**Rattus norvegicus Timm8b – Mitochondrial import inner membrane translocase subunit Tim8 B**

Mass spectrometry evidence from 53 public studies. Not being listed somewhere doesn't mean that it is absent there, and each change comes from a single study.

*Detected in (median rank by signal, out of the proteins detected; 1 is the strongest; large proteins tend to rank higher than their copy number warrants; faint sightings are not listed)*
* atrial cardiomyocytes	#550 of 4400 (1 study)
* kidney tubules	#880 of 5900 (1 study)
* cerebral cortex	#850 of 3900 (1 study)
* heart	#1100 of 4400 (7 studies, 610 to 2700)
* left ventricle	#1200 of 5400 (1 study)
* right ventricle	#1200 of 5300 (1 study)
* heart left ventricle	#1000 of 3300 (4 studies, 910 to 1200)
* heart ventricle	#840 of 2100 (1 study)
* glomerulus	#1500 of 6200 (1 study)
* kidney	#1400 of 4000 (6 studies, 480 to 2200)
* left atrium	#1600 of 5600 (1 study)
* cardiomyocytes	#1300 of 3500 (2 studies, 760 to 1900)
* prostate	#1400 of 3900 (1 study)
* right atrium	#1700 of 5700 (1 study)
* liver	#1600 of 3700 (7 studies, 1200 to 2200)
* hippocampus	#2100 of 6400 (4 studies, 1300 to 4100)
* primary hepatocytes	#1200 of 2200 (1 study)
* testis	#1600 of 3000 (4 studies, 1300 to 2900)
* skeletal muscle	#1800 of 3400 (1 study)
* brain	#1800 of 3400 (6 studies, 1500 to 2300)
* PC12 cells	#2200 of 3700 (2 studies, 2000 to 2300)
* neocortex	#2300 of 3300 (1 study)
* bone marrow mesenchymal stromal cells	#3500 of 7300 (1 study)
* INS-1 cells	#2800 of 4600 (1 study)
* lateral septum	#2500 of 3800 (1 study)
* medial prefrontal cortex	#2800 of 4500 (1 study)
* frontal cortex	#3200 of 4800 (1 study)
* spinal cord	#3600 of 6200 (3 studies, 1400 to 4000)
* neurointermediate lobe of pituitary	#4500 of 7000 (1 study)

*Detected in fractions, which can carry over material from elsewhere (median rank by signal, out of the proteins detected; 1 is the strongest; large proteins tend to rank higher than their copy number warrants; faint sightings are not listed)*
* liver, microsomes	#1600 of 5400 (1 study)

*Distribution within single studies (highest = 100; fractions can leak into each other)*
* left ventricle 100, right ventricle 89, left atrium 50, right atrium 46
* heart 100, kidney 66, liver 61, testis 47, down to spleen 9
* skeletal muscle 100, kidney 86, testis 57, lung 15
* angiotumoroids 100, tumor cell spheroids 54, microvascular fragment spheroids 42

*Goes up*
* angiotumoroids of primary rat breast tumor cells co-cultured with adipose-derived microvascular fragments in low-attachment culture vs spheroids of primary rat breast tumor cells grown in low-attachment culture | angiotumoroid (tumor cells plus microvascular fragments) vs tumor cell spheroid | 1.6-fold (n=4)
* angiotumoroids of primary rat breast tumor cells co-cultured with adipose-derived microvascular fragments in low-attachment culture vs spheroids of rat adipose-derived microvascular fragments grown in low-attachment culture | angiotumoroid (tumor cells plus microvascular fragments) vs microvascular fragment spheroid | 2.3-fold (n=4)

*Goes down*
* rat INS-1E insulinoma cells | thapsigargin 200 nM (16 h) vs untreated | 3.7-fold (n=2)
* rat INS-1E insulinoma cells | thapsigargin 200 nM (24 h) vs untreated | 3.6-fold (n=2)
* neonatal rat ventricular myocytes in culture | Tbx18 transduction vs GFP transduction | 1.8-fold (n=5)

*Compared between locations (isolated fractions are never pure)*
* Rattus norvegicus | cardiac fibroblasts vs cardiomyocytes | 3.2-fold lower (n=3)
* femoral bone tissue of rats | defect callus with scaffold vs contralateral bone, diabetic rats, 21 days | 1.8-fold higher (n=4)
* Rattus norvegicus | kidney vs lung | 6.8-fold higher (n=8, technical repeats)
* heart tissue of rats | left atrium vs left ventricle | 1.8-fold lower (n=3)
* Rattus norvegicus | lung vs kidney | 6-fold lower (n=4)
* heart tissue of rats | right atrium vs right ventricle | 1.9-fold lower (n=3)
* Rattus norvegicus | skeletal muscle vs heart | 2.5-fold lower (n=8, technical repeats)
* Rattus norvegicus | testis vs liver, both fresh frozen | 1.7-fold higher (n=4)